== Ass1, Argininosuccinate synthase, Mus musculus [P16460] (entries 1 to 265 of 531) ==

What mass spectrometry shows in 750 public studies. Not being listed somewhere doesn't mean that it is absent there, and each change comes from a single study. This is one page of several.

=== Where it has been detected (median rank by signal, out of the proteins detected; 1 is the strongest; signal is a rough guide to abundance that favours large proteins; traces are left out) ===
kidney tubules — rank 8 of 6100 (2 studies, 7 to 10)
liver — rank 10 of 4300 (100 studies, middle half 5 to 20)
kidney — rank 14 of 4600 (29 studies, middle half 10 to 25)
hepatocytes — rank 19 of 3900 (5 studies, 7 to 200)
kidney (Mus musculus with Mouse kidney parvovirus) — rank 16 of 2100 (1 study)
primary hepatocytes — rank 31 of 4900 (2 studies, 17 to 45)
spinal cord macrophages — rank 45 of 8400 (1 study)
glomerulus — rank 58 of 4200 (5 studies, 14 to 500)
podocytes — rank 77 of 7400 (1 study)
lens fiber cells — rank 52 of 2300 (1 study)
kidney cortex — rank 52 of 1700 (2 studies, 6 to 97)
induced regulatory T cells — rank 84 of 3800 (1 study)
bone marrow inflammatory monocytes — rank 140 of 6700 (1 study)
bone marrow-derived dendritic cells — rank 120 of 2900 (2 studies, 55 to 180)
cortical astrocytes — rank 140 of 3900 (2 studies, 56 to 220)
lymph node fibroblastic reticular cells — rank 120 of 2800 (1 study)
kidney glomerulus — rank 220 of 8800 (1 study)
cortico-hippocampal neurons — rank 150 of 3800 (1 study)
liver sinusoidal endothelial cells — rank 200 of 6500 (1 study)
T-cell blasts — rank 160 of 4100 (1 study)
bone marrow monocytes — rank 170 of 4100 (1 study)
bone marrow-derived dendritic cells (Mus musculus with Murine coronavirus) — rank 140 of 2600 (1 study)
pluripotent stem cells — rank 270 of 7000 (1 study)
E0771 cells — rank 250 of 6000 (1 study)
CD4+ T cells — rank 260 of 6100 (9 studies, middle half 150 to 360)
naive CD4+ T cells — rank 200 of 3500 (4 studies, 98 to 270)
abscess interface (Mus musculus with Staphylococcus aureus) — rank 160 of 2200 (1 study)
blood plasma (Mus musculus with Candida albicans) — rank 76 of 450 (1 study)
kidney abscess (Mus musculus with Staphylococcus aureus) — rank 170 of 2100 (1 study)
pericytes — rank 270 of 5000 (1 study)
tenocytes — rank 300 of 6200 (1 study)
lung tumor — rank 290 of 5500 (1 study)
lens — rank 220 of 3100 (2 studies, 200 to 240)
preCFU-E bone marrow progenitors — rank 260 of 4400 (1 study)
testis — rank 320 of 4800 (10 studies, middle half 170 to 390)
midbrain — rank 330 of 5100 (1 study)
blastocyst — rank 300 of 4200 (5 studies, 100 to 990)
CGR8 cells — rank 370 of 6000 (1 study)
cultured microglia — rank 410 of 7000 (1 study)
splenic CD4+ T cells — rank 200 of 1700 (1 study)
cytotoxic T cells — rank 400 of 6600 (5 studies, 340 to 710)
glomeruli — rank 510 of 9700 (1 study)
lymph node T cells — rank 440 of 7000 (1 study)
primary myoblasts — rank 380 of 5000 (2 studies, 280 to 480)
embryonic stem cells — rank 400 of 4900 (26 studies, middle half 240 to 580)
subcutaneous adipose tissue — rank 450 of 6200 (2 studies, 430 to 470)
large intestine — rank 490 of 7300 (1 study)
hematopoietic progenitor cells — rank 480 of 6600 (1 study)
Th2 cells — rank 510 of 7200 (2 studies, 400 to 630)
B16-F10 cells — rank 530 of 7400 (1 study)
reprogrammed hepatocytes — rank 380 of 3800 (1 study)
embryonic fibroblasts — rank 470 of 5700 (22 studies, middle half 310 to 920)
cardiac endothelial cells — rank 300 of 2100 (1 study)
spleen T cells — rank 370 of 3300 (1 study)
pancreatic epithelial cells — rank 470 of 5400 (1 study)
γδT17 cells — rank 550 of 6100 (1 study)
activated CD4+ T cells — rank 490 of 4600 (2 studies, 300 to 680)
preMegE bone marrow progenitors — rank 470 of 4200 (1 study)
Y1 cells — rank 420 of 3400 (1 study)
thymus — rank 660 of 7800 (3 studies, 480 to 1100)
sublingual gland — rank 480 of 3900 (1 study)
cornea (Mus musculus with Homo sapiens) — rank 220 of 830 (1 study)
Hoxb8-FL cells — rank 400 of 2600 (1 study)
cornea — rank 250 of 1000 (2 studies, 180 to 310)
renal proximal tubule cells — rank 350 of 2000 (1 study)
neural retina — rank 620 of 6200 (2 studies, 500 to 740)
urine — rank 200 of 610 (5 studies, 84 to 330)
ML-1 cells — rank 670 of 7000 (1 study)
colon (Mus musculus with Citrobacter rodentium) — rank 590 of 4700 (1 study)
T cells — rank 610 of 5100 (4 studies, 190 to 830)
naive CD8+ T cells — rank 600 of 4700 (2 studies, 460 to 740)
preosteoclasts — rank 650 of 5600 (1 study)
AML cells — rank 660 of 5600 (1 study)
paw skin — rank 730 of 6900 (2 studies, 600 to 860)
submandibular gland — rank 560 of 3900 (1 study)
ventral tegmental area — rank 510 of 3200 (1 study)
visceral adipose tissue — rank 720 of 6300 (2 studies, 610 to 830)
blood myeloid cells — rank 700 of 6000 (1 study)
gastruloids — rank 650 of 5000 (1 study)
cancer-associated fibroblasts — rank 690 of 5500 (1 study)
hypothalamus — rank 580 of 3900 (9 studies, middle half 360 to 1000)
immortalized macrophages — rank 410 of 1900 (1 study)
calvaria — rank 630 of 4600 (1 study)
pancreas — rank 790 of 7000 (3 studies, 500 to 880)
CD8+ T cells — rank 760 of 6500 (15 studies, middle half 580 to 1000)
spleen — rank 730 of 6000 (10 studies, middle half 580 to 960)
muscle stem cells — rank 740 of 5900 (2 studies, 140 to 1300)
striatum — rank 660 of 4700 (11 studies, middle half 610 to 900)
glomerular endothelial cells — rank 620 of 4000 (1 study)
bEnd.3 cells — rank 720 of 5300 (2 studies, 700 to 740)
prefrontal cortex — rank 750 of 5600 (4 studies, 540 to 1200)
Hoxb8 progenitor cells — rank 690 of 4800 (1 study)
3T3-L1 adipocytes — rank 560 of 3000 (1 study)
immortalized bone marrow-derived macrophages — rank 650 of 3900 (4 studies, 430 to 850)
stomach — rank 900 of 7400 (2 studies)
activated splenocytes — rank 750 of 5000 (1 study)
GT1-7 cells — rank 660 of 3700 (1 study)
brainstem — rank 770 of 5000 (2 studies, 140 to 1400)
lineage-negative bone marrow cells — rank 690 of 4000 (1 study)
small cell lung cancer cells — rank 840 of 5700 (1 study)
liver-recruited macrophages — rank 770 of 4600 (1 study)
intestine — rank 1000 of 7600 (3 studies, 500 to 1400)
epididymal white adipose tissue — rank 800 of 4800 (5 studies, 610 to 2100)
thoracic aorta — rank 1000 of 7900 (1 study)
cecal submucosal edema — rank 530 of 2100 (1 study)
MH22a cells — rank 930 of 6300 (1 study)
thalamus — rank 860 of 5200 (2 studies, 780 to 940)
retina — rank 660 of 3100 (15 studies, middle half 560 to 900)
sperm — rank 780 of 4200 (3 studies, 770 to 1500)
calvarial osteoblasts — rank 840 of 4800 (1 study)
lung fibroblasts — rank 1000 of 7100 (1 study)
colon — rank 720 of 3400 (11 studies, middle half 510 to 770)
cecum — rank 800 of 4200 (1 study)
forearm bone — rank 980 of 6400 (1 study)
mammary tumor cells — rank 650 of 2800 (2 studies, 330 to 970)
astrocytes — rank 1000 of 6800 (2 studies, 470 to 1600)
Paneth cells (Mus musculus with Salmonella enterica) — rank 840 of 4600 (1 study)
frontal cortex — rank 820 of 4200 (3 studies, 480 to 1500)
MIN6 cells — rank 950 of 5600 (2 studies, 240 to 1600)
peritoneal exudate cells — rank 870 of 4700 (1 study)
lung endothelial cells — rank 380 of 900 (1 study)
pelvis — rank 1000 of 6100 (1 study)
skeletal muscle fibers — rank 560 of 1800 (1 study)
sciatic nerve — rank 970 of 5500 (6 studies, 710 to 1200)
Paneth cells — rank 890 of 4600 (1 study)
hepatocellular carcinoma tumor — rank 440 of 1100 (1 study)
hippocampus — rank 880 of 4200 (45 studies, middle half 620 to 1100)
BV-2 cells — rank 680 of 2500 (3 studies, 650 to 1000)
spinal cord — rank 810 of 3400 (4 studies, 670 to 810)
peripheral nerve — rank 770 of 2900 (1 study)
circle of Willis — rank 900 of 4000 (1 study)
forebrain — rank 990 of 4700 (2 studies, 890 to 1100)
BMA3.1A7 cells — rank 1100 of 5500 (1 study)
brain — rank 980 of 4400 (43 studies, middle half 800 to 1200)
bone marrow-derived macrophages (Mus musculus with Mycobacterium avium) — rank 680 of 2100 (1 study)
cerebral cortex — rank 1000 of 4800 (14 studies, middle half 640 to 1600)
distal colon — rank 1200 of 6000 (1 study)
cortical projection neurons — rank 580 of 1400 (1 study)
blood progenitor cells — rank 1400 of 8300 (1 study)
medial forebrain bundle — rank 600 of 1500 (1 study)
corpus callosum — rank 1100 of 5100 (2 studies, 1000 to 1200)
B cells — rank 1200 of 6000 (3 studies, 1100 to 1700)
nucleus accumbens — rank 650 of 1700 (4 studies, 530 to 780)
skin — rank 820 of 2600 (4 studies, 470 to 930)
LSK hematopoietic stem and progenitor cells — rank 620 of 1500 (1 study)
femur — rank 1300 of 6200 (1 study)
aorta — rank 1000 of 4000 (4 studies, 640 to 2100)
reticulocytes — rank 820 of 2500 (1 study)
colon epithelium (Mus musculus with Citrobacter rodentium) — rank 1300 of 6300 (1 study)
granulosa cells — rank 950 of 3200 (1 study)
microglia — rank 1300 of 6300 (5 studies, 960 to 3900)
B16 cells — rank 1300 of 5600 (1 study)
proximal colon — rank 1300 of 5900 (1 study)
cortex — rank 980 of 3400 (4 studies, 800 to 1100)
back skin — rank 1000 of 3600 (1 study)
dorsal root ganglion — rank 1500 of 7900 (3 studies, 1200 to 2500)
J774A.1 cells — rank 1300 of 5900 (1 study)
leukemia stem cells — rank 1400 of 6100 (2 studies, 440 to 2300)
subcutaneous white adipose tissue — rank 1400 of 6100 (3 studies, 920 to 2500)
C2C12 cells — rank 1400 of 6100 (2 studies, 330 to 2500)
Th17 cells — rank 1200 of 4600 (2 studies, 1000 to 1400)
lung — rank 1400 of 5700 (17 studies, middle half 1000 to 1500)
fibroblasts — rank 1500 of 6400 (2 studies, 660 to 2300)
embryo — rank 1400 of 5700 (1 study)
diaphragm — rank 1500 of 6100 (1 study)
back skin dermis — rank 820 of 1900 (1 study)
olfactory bulb — rank 1100 of 3600 (3 studies, 440 to 1600)
caudate putamen — rank 730 of 1500 (1 study)
synovial fluid — rank 850 of 2000 (1 study)
activated B cells — rank 1700 of 7800 (2 studies, 1400 to 2000)
medial prefrontal cortex — rank 950 of 2400 (1 study)
ventral mesencephalon — rank 740 of 1500 (1 study)
small intestine — rank 1500 of 6000 (2 studies, 1200 to 1800)
cerebellum — rank 1400 of 5500 (9 studies, middle half 940 to 3000)
alveolar type 2 cells — rank 1200 of 3700 (1 study)
ear dermis — rank 900 of 2000 (1 study)
Hoxb8-derived neutrophils — rank 1300 of 3900 (1 study)
monocytic MDSCs — rank 880 of 1900 (1 study)
osteoclasts — rank 1200 of 3400 (1 study)
ileum (Mus musculus with Schistosoma mansoni) — rank 680 of 1100 (1 study)
bone marrow-derived macrophages — rank 1400 of 4300 (12 studies, middle half 1100 to 1600)
quadriceps muscle — rank 1400 of 4200 (2 studies, 920 to 1900)
bone marrow — rank 1500 of 4400 (4 studies, 430 to 1800)
ileum — rank 1300 of 3600 (2 studies, 760 to 1900)
jejunum — rank 1600 of 5400 (3 studies, 1500 to 1600)
cortical cultures — rank 1400 of 4200 (1 study)
neuroblastoma tumor — rank 2000 of 8200 (2 studies, 1900 to 2100)
pancreatic islets — rank 1700 of 5900 (5 studies, 180 to 2000)
colon epithelial cells — rank 1700 of 5800 (4 studies, 1300 to 2500)
peritoneal mast cells — rank 1600 of 4700 (1 study)
C2C12 myoblasts — rank 950 of 1700 (1 study)
C2C12 myotubes — rank 1400 of 3800 (3 studies, 610 to 3200)
skin fibroblasts — rank 1700 of 5400 (1 study)
ovary — rank 2000 of 6900 (2 studies, 1600 to 2400)
IMG microglial cells — rank 2100 of 7700 (2 studies, 2100 to 2200)
spleen B cells — rank 1900 of 5900 (2 studies, 1800 to 1900)
spermatogonia — rank 2100 of 7300 (1 study)
NIH-3T3 cells — rank 1900 of 5700 (3 studies, 570 to 2100)
Neuro-2a cells — rank 2100 of 6900 (3 studies, 300 to 4100)
bone marrow pro/pre-B cells — rank 1600 of 4200 (1 study)
prostate — rank 1400 of 3100 (2 studies, 1100 to 1700)
forepaw — rank 1500 of 3500 (1 study)
cerebrospinal fluid — rank 1100 of 1900 (3 studies, 600 to 1300)
gastric epithelial cells — rank 1700 of 4400 (1 study)
heart — rank 1800 of 4800 (12 studies, middle half 700 to 2300)
fetal liver HSPCs — rank 1600 of 3800 (1 study)
bone marrow neutrophils — rank 1700 of 4100 (2 studies, 1600 to 1700)
spermatocytes — rank 2200 of 7000 (1 study)
cortical cultures (Mus musculus with Human alphaherpesvirus 1) — rank 1700 of 4100 (1 study)
saliva — rank 1400 of 2700 (1 study)
dentate gyrus granule cell layer — rank 1600 of 3700 (1 study)
motor cortex — rank 1200 of 2100 (1 study)
TtT/GF cells — rank 1200 of 2000 (1 study)
activated T cells — rank 1300 of 2300 (1 study)
liver endothelial cells — rank 1800 of 4100 (1 study)
hippocampal neurons — rank 2400 of 7300 (2 studies, 680 to 4100)
hippocampal graft (Homo sapiens with Mus musculus) — rank 2500 of 7600 (1 study)
neural stem cells — rank 1600 of 3100 (1 study)
intestinal epithelial cells — rank 2500 of 7300 (1 study)
morula — rank 1700 of 3300 (1 study)
forebrain excitatory neurons — rank 2000 of 4700 (1 study)
primary neurons — rank 2100 of 5000 (2 studies, 120 to 4100)
heart left ventricle — rank 2100 of 5100 (2 studies, 1800 to 2500)
marginal zone B cells — rank 2100 of 4900 (1 study)
splenic marginal zone B cells — rank 2100 of 4900 (1 study)
lung neutrophils — rank 1900 of 4000 (2 studies, 1600 to 2200)
inhibitory forebrain neurons — rank 1900 of 3800 (1 study)
tendon — rank 1700 of 3000 (2 studies, 1500 to 1900)
skeletal muscle — rank 1800 of 3200 (5 studies, 1500 to 2100)
blood basophils — rank 1900 of 3700 (1 study)
splenic red pulp macrophages — rank 2500 of 6400 (1 study)
muscle satellite cells — rank 1600 of 2700 (1 study)
alveolar macrophages — rank 2000 of 4000 (1 study)
Hepa 1-6 cells — rank 2600 of 6100 (2 studies, 770 to 4400)
hepatoma cells — rank 3200 of 8600 (1 study)
dentate gyrus — rank 2200 of 3800 (2 studies, 1600 to 2800)
brain endothelial cells — rank 2300 of 4300 (5 studies, 1100 to 2800)
MEF cells — rank 2700 of 5100 (1 study)
soleus muscle — rank 2600 of 4900 (4 studies, 2200 to 3200)
cardiac outflow tract — rank 3000 of 6200 (1 study)
brown adipose tissue — rank 2600 of 4700 (7 studies, 1100 to 3300)
small intestine epithelium — rank 2500 of 4200 (2 studies, 2400 to 2600)
left ventricle — rank 2800 of 5100 (2 studies, 2600 to 2900)
intestinal organoids — rank 2700 of 4600 (1 study)
left atrium — rank 2900 of 5300 (2 studies)
muscle-tendon junction — rank 2300 of 3400 (1 study)
mesangial cells — rank 2400 of 3500 (1 study)
right atrium — rank 3000 of 5500 (2 studies, 3000 to 3100)
gonadal white adipocytes — rank 3600 of 7600 (1 study)
adipose tissue — rank 3400 of 6500 (1 study)
cardiomyocytes — rank 3100 of 5500 (1 study)
cortical neurons — rank 3100 of 5200 (6 studies, 840 to 3200)
LM3 cells — rank 3300 of 5800 (1 study)
LLC cells — rank 3500 of 5500 (1 study)
right ventricle — rank 3400 of 5100 (1 study)
spinal cord stem cell cultures — rank 4400 of 7700 (1 study)
round spermatids — rank 4400 of 7000 (1 study)
posterior presomitic mesoderm — rank 5000 of 7400 (1 study)
somites — rank 5200 of 7500 (1 study)
mammary xenograft tumor (Homo sapiens with Mus musculus) — rank 5700 of 8300 (1 study)

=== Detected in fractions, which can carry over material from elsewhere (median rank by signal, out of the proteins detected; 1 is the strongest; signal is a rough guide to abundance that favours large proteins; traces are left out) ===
liver, post-nuclear supernatant — rank 3 of 3800 (1 study)
liver, ribosomes — rank 1 of 280 (1 study)
liver, cytoplasm — rank 7 of 6600 (1 study)
liver, nuclear extract — rank 13 of 6500 (1 study)
kidney, ribosomes — rank 3 of 310 (1 study)